**TMEM120B – Transmembrane protein 120B, Homo sapiens**

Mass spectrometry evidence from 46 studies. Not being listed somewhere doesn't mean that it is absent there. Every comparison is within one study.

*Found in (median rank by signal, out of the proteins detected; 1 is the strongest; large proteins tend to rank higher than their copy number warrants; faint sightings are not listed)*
* induced hepatocytes: rank 2400 of 5900 (1 study)
* cultured breast cell line: rank 3100 of 6900 (1 study)
* NCI-H929 cells: rank 3500 of 8500 (1 study)
* COR-L24 cells: rank 3700 of 8500 (1 study)
* iPSC-derived neurons: rank 4200 of 8100 (3 studies, 3400 to 5300)
* AML cells: rank 3700 of 6000 (1 study)
* A673 cells: rank 4100 of 6300 (1 study)
* iPSC-derived astrocytes: rank 4300 of 6900 (2 studies, 3700 to 4900)
* cultured adipocytes: rank 4000 of 6000 (1 study)
* PANC-1 cells: rank 5000 of 8400 (1 study)
* iPSC-derived endothelial cells: rank 4600 of 6700 (1 study)
* embryonic stem cells: rank 4800 of 7200 (1 study)
* U2OS cells: rank 5100 of 8000 (1 study)
* IMR-90 cells: rank 4900 of 7500 (1 study)
* OV231 cells: rank 4900 of 7200 (1 study)
* MEL202 R625G-DEG cells: rank 5300 of 7900 (1 study)
* Merkel cell carcinoma xenograft tumor (Homo sapiens with Mus musculus): rank 6400 of 11000 (1 study)
* HMC3 cells: rank 5600 of 8100 (2 studies, 5500 to 5700)
* JJN-3 cells: rank 5900 of 8400 (1 study)
* PSN1 cells: rank 6100 of 8900 (1 study)
* A375 cells: rank 6100 of 9000 (1 study)
* HCT116 cells: rank 6800 of 9900 (2 studies, 6300 to 7400)
* iPSC-derived cardiomyocytes: rank 7400 of 11000 (1 study)
* SK-MEL-28 cells: rank 7400 of 11000 (1 study)

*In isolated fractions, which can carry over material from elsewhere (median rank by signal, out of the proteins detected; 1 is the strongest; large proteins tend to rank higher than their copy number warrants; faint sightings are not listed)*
* NGP cells, plasma membrane: rank 120 of 5500 (1 study)
* neuroblastoma xenograft, plasma membrane: rank 1300 of 4500 (1 study)

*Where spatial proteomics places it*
* endoplasmic reticulum, including peroxisome (UniProt gives nucleus): HCC827 cells, NCI-H322 cells
* endoplasmic reticulum membrane (UniProt gives nucleus): HEK293 cells
* endoplasmic reticulum (UniProt gives nucleus): HEK293 cells

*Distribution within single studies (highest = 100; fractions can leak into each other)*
* MCF7 cells 100, HCC1419 cells 100, CAL-51 cells 84, MDA-MB-157 cells 83, down to HCC38 cells 56
* ALL-PO cells 100, NALM-6 cells 76, RPMI-8402 cells 67, Jurkat cells 66, down to 380 cells 29
* COR-L24 cells 100, KYSE-270 cells 10, SU.86.86 cells 10

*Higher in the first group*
* embryoid body differentiation vs undifferentiated stem cells, in embryoid bodies differentiated from human HS980 embryonic stem cells vs human HS980 embryonic stem cells: 1.3x (n=3)
* Alzheimer's disease (Braak 4-6) vs non-demented controls (Braak 0-3), in frontal cortex tissue homogenates from human donors: 1.5x (n=30)
* Inflachromene (5 days) vs untreated, in proliferative early-passage human IMR90 lung fibroblasts: quantified only in Inflachromene (n=3)
* day 1 vs day 0 of neuronal differentiation, in H9 human embryonic stem cells differentiating into induced neurons by NGN2 induction: 4x (n=2)
* day 2 vs day 0 of neuronal differentiation, in H9 human embryonic stem cells differentiating into induced neurons by NGN2 induction: 8.7x (n=2)
* day 4 vs day 0 of neuronal differentiation, in H9 human embryonic stem cells differentiating into induced neurons by NGN2 induction: 7.8x (n=2)
* day 6 vs day 0 of neuronal differentiation, in H9 human embryonic stem cells differentiating into induced neurons by NGN2 induction: 6.2x (n=2); this study has 6 more such comparisons
* ATG12 knockout vs wild type, in human H9 embryonic stem cell-derived induced neurons at day 20 of differentiation: 1.8x (n=4)
* penta ER-phagy receptor knockout vs wild type, in human H9 embryonic stem cell-derived induced neurons at day 20 of differentiation: 1.3x (n=4)
* day 7 of neuronal induction vs undifferentiated iPSCs, in human iPSC-derived cells carrying doxycycline-inducible NGN2, cultured feeder-free: 5.4x (n=3)
* day 14 of neuronal induction vs undifferentiated iPSCs, in human iPSC-derived cells carrying doxycycline-inducible NGN2, cultured feeder-free: 5x (n=3)
* day 3 of neuronal differentiation vs undifferentiated iPSCs, in human KOLF2.1J iPSCs differentiated into neurons in culture: 4x (n=5)
* day 7 of neuronal differentiation vs undifferentiated iPSCs, in human KOLF2.1J iPSCs differentiated into neurons in culture: 8.7x (n=5)
* day 10 of neuronal differentiation vs undifferentiated iPSCs, in human KOLF2.1J iPSCs differentiated into neurons in culture: 5.5x (n=5)
* day 14 of neuronal differentiation vs undifferentiated iPSCs, in human KOLF2.1J iPSCs differentiated into neurons in culture: 4.5x (n=5); this study has 2 more such comparisons
* day 5 vs day 0 of doxycycline-induced NGN3 differentiation, in human NGN3-inducible iPSC-derived neurons (NGN3m line) differentiated in culture: quantified only in Day 5 (n=3)
* day 5 vs day 3 of doxycycline-induced NGN3 differentiation, in human NGN3-inducible iPSC-derived neurons (NGN3m line) differentiated in culture: 2.3x (n=3)
* day 4 of differentiation vs day 0 iPSCs, in human Ff-I01 iPSCs differentiated into hepatocyte-like cells in 2D culture: 3.2x (n=2)
* day 7 of differentiation vs day 0 iPSCs, in human Ff-I01 iPSCs differentiated into hepatocyte-like cells in 2D culture: 3.3x (n=3)
* day 9 of differentiation vs day 0 iPSCs, in human Ff-I01 iPSCs differentiated into hepatocyte-like cells in 2D culture: 2.7x (n=3)
* day 11 of differentiation vs day 0 iPSCs, in human Ff-I01 iPSCs differentiated into hepatocyte-like cells in 2D culture: 3.2x (n=3); this study has 3 more such comparisons
* differentiation day 2 (48 h) vs proliferating myoblasts (day -1), in immortalized human KM155C25 skeletal muscle satellite cells: 1.5x (n=3)
* differentiation day 3 (72 h) vs proliferating myoblasts (day -1), in immortalized human KM155C25 skeletal muscle satellite cells: 1.8x (n=3)
* differentiation day 4 (96 h) vs proliferating myoblasts (day -1), in immortalized human KM155C25 skeletal muscle satellite cells: 2x (n=3)
* STARD7 shRNA knockdown vs control shRNA, in human MCF7 breast cancer cells: 1.8x (n=3)
* palbociclib (7 days) vs DMSO, in serum-containing medium, in human MDA-MB-231 breast cancer cells: 1.4x (n=2)
* day 18 vs day 0 of neuronal induction, 2D culture, in human ReNcell neural stem cells differentiated into neurons: 1.6x (n=2)
* 48 h after enzymatic dissociation vs undissociated monolayer, in human induced pluripotent stem cell-derived retinal pigment epithelium monolayers: 1.5x (n=3)
* differentiation for 10 days vs undifferentiated, wild type, in human SH-SY5Y neuroblastoma cells: 3.1x (n=3)
* temozolomide for 6 days vs untreated, in human U251 glioblastoma cells under continuous temozolomide treatment: 1.6x (n=5)

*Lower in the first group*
* embryoid body differentiation vs undifferentiated stem cells, in embryoid bodies differentiated from human H9 embryonic stem cells vs human H9 embryonic stem cells: 1.7x (n=3)
* FAM134C-GFP rescue vs double knockout without rescue, in human H9 embryonic stem cell-derived induced neurons at day 12 of differentiation: 1.7x (n=3)
* JNJ-64619178 plus indisulam (96 h) vs DMSO, in human PSN1 pancreatic cancer cells: 1.6x (n=8)

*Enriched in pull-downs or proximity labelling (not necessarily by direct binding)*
* NS4A BioID vs negative control, in BioID proximity-labelled proteins from human T-REx HEK293 cells: 28x (n=4)
* NS4B BioID vs negative control, in BioID proximity-labelled proteins from human T-REx HEK293 cells: 9.9x (n=4)